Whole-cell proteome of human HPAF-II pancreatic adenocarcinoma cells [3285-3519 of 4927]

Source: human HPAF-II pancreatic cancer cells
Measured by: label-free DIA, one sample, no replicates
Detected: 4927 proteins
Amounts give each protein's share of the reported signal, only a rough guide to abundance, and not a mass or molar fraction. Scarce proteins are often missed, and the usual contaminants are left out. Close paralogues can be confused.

Rank,Gene,Amount (ppm)
3285,WFS1,10
3286,GPX4,10
3287,MRPL15,10
3288,STK4,10
3289,YIPF4,10
3290,AURKB,10
3291,GHDC,10
3292,DHTKD1,10
3293,TAP1,10
3294,STX3,10
3295,TIMP1,10
3296,UBFD1,10
3297,FNDC3A,10
3298,TAF9,10
3299,PNKP,10
3300,APPL1,10
3301,TIMM10,10
3302,MAP7D1,10
3303,PEG10,10
3304,TCEAL4,10
3305,TXNDC9,10
3306,RNF214,9.9
3307,YTHDF1,9.9
3308,MRPL55,9.9
3309,SPRYD7,9.9
3310,LNPK,9.9
3311,HABP4,9.9
3312,TMEM201,9.8
3313,THG1L,9.8
3314,SPC24,9.8
3315,STAT1,9.8
3316,TOE1,9.8
3317,CKS1B,9.8
3318,THBS1,9.8
3319,ASH2L,9.8
3320,WRNIP1,9.7
3321,CEACAM1,9.7
3322,NDUFS8,9.7
3323,MT-ND4,9.7
3324,VPS26B,9.7
3325,TTC9C,9.7
3326,MMP14,9.7
3327,ANKFY1,9.7
3328,CCNT1,9.7
3329,SMARCAD1,9.7
3330,AARSD1,9.6
3331,MAP7,9.6
3332,ISOC2,9.6
3333,NELFE,9.6
3334,MAP3K20,9.6
3335,TRIO,9.6
3336,SCCPDH,9.6
3337,KPNA1,9.6
3338,GATAD2B,9.6
3339,AFAP1L2,9.6
3340,ORC5,9.6
3341,ZC3H11A,9.6
3342,GTF3C3,9.6
3343,CETN2,9.6
3344,PQBP1,9.6
3345,PIP4P1,9.5
3346,MRPL50,9.5
3347,STBD1,9.5
3348,DENND10P1,9.5
3349,ATP6V1H,9.5
3350,APPL2,9.4
3351,PITHD1,9.4
3352,PRSS8,9.4
3353,SFSWAP,9.4
3354,SLC44A2,9.4
3355,MPHOSPH6,9.4
3356,EIF1AD,9.4
3357,RPP40,9.4
3358,CDKN2B,9.4
3359,NDUFC2,9.3
3360,PITPNA,9.3
3361,MRPL30,9.3
3362,DYNLT1,9.3
3363,WDR74,9.3
3364,CCDC25,9.3
3365,NDUFAF3,9.3
3366,SYTL2,9.2
3367,MTPAP,9.2
3368,TMBIM1,9.2
3369,RAI14,9.2
3370,USP47,9.2
3371,NDE1,9.2
3372,ELOVL1,9.2
3373,PFKFB2,9.2
3374,SDAD1,9.1
3375,TLCD1,9.1
3376,LPCAT4,9.1
3377,FYCO1,9.1
3378,EED,9.1
3379,ARAF,9
3380,FANCD2,9
3381,CDC40,9
3382,C18orf32,9
3383,MRPL21,9
3384,ACSF3,9
3385,PROSER2,9
3386,PATL1,9
3387,STK38,9
3388,TVP23B,8.9
3389,DCP1A,8.9
3390,EFL1,8.9
3391,SDR16C5,8.9
3392,NOP9,8.9
3393,PPP1R10,8.9
3394,GGCX,8.9
3395,PARD3,8.9
3396,UTRN,8.9
3397,HAGH,8.9
3398,INPP5K,8.8
3399,TMEM97,8.8
3400,MAPRE2,8.8
3401,SDCBP,8.8
3402,ECI2,8.8
3403,MSLN,8.8
3404,PSMG4,8.8
3405,FLYWCH2,8.8
3406,CHMP3,8.8
3407,ZC3H4,8.8
3408,P3H4,8.8
3409,CIT,8.8
3410,GTPBP10,8.8
3411,GTF3C2,8.8
3412,LIPA,8.7
3413,SLC12A2,8.7
3414,ARHGAP32,8.7
3415,FAHD2A,8.7
3416,LAMB1,8.7
3417,MRPS18C,8.7
3418,MPDU1,8.7
3419,CENPB,8.7
3420,RBM19,8.7
3421,SLC25A32,8.6
3422,NDUFA12,8.6
3423,OSBPL11,8.6
3424,RAB32,8.6
3425,PAXX,8.6
3426,VWA5A,8.6
3427,ARFIP2,8.6
3428,SBNO1,8.6
3429,ZFYVE19,8.6
3430,WASHC3,8.6
3431,CASP6,8.6
3432,NOB1,8.6
3433,UHRF1,8.6
3434,MT-ND2,8.6
3435,NQO2,8.6
3436,TOM1,8.6
3437,CDC27,8.6
3438,CD2BP2,8.6
3439,CKS2,8.5
3440,SNAP29,8.5
3441,SAP130,8.5
3442,LMF2,8.5
3443,HS2ST1,8.5
3444,SCAF1,8.5
3445,EEF1A2,8.5
3446,WDR4,8.5
3447,VPS25,8.5
3448,AGPAT3,8.5
3449,JMJD6,8.5
3450,KIF23,8.5
3451,CDK7,8.5
3452,NUDT16,8.5
3453,MIDEAS,8.5
3454,LXN,8.4
3455,TMEM41A,8.4
3456,MCAT,8.4
3457,TRAFD1,8.4
3458,PSME3IP1,8.4
3459,QRICH1,8.4
3460,CNOT2,8.4
3461,KBTBD11,8.4
3462,TSPAN13,8.4
3463,KNTC1,8.4
3464,MICU2,8.3
3465,TMEM164,8.3
3466,TBC1D23,8.3
3467,TFCP2,8.3
3468,MRPL53,8.3
3469,PPFIBP1,8.3
3470,EHD2,8.3
3471,PDCL3,8.3
3472,NME2P1,8.3
3473,UTP25,8.3
3474,IKBIP,8.3
3475,ATG16L1,8.3
3476,SCYL2,8.2
3477,TRADD,8.2
3478,SMYD5,8.2
3479,BSPRY,8.2
3480,ATPAF1,8.2
3481,PPP1R14B,8.2
3482,PIK3C2A,8.2
3483,MARCHF5,8.2
3484,EXOC7,8.1
3485,CPM,8.1
3486,BRK1,8.1
3487,PRKRIP1,8.1
3488,RBM33,8.1
3489,PRMT3,8.1
3490,MPZL1,8.1
3491,SLC25A20,8.1
3492,URB1,8
3493,CDC123,8
3494,JUNB,8
3495,MRPL33,8
3496,TLE1,8
3497,COG6,8
3498,NECTIN4,8
3499,NADK2,8
3500,STAT2,8
3501,MRPL23,8
3502,ARMC6,7.9
3503,FUNDC2,7.9
3504,AGMAT,7.9
3505,UBL5,7.9
3506,REXO4,7.9
3507,RIPOR1,7.9
3508,MRPS24,7.9
3509,PSME4,7.9
3510,PAK4,7.9
3511,POLE3,7.9
3512,TCF25,7.9
3513,RBM7,7.9
3514,ELOA,7.9
3515,GFPT2,7.9
3516,MYD88,7.9
3517,GPX1,7.9
3518,NMNAT1,7.8
3519,PM20D2,7.8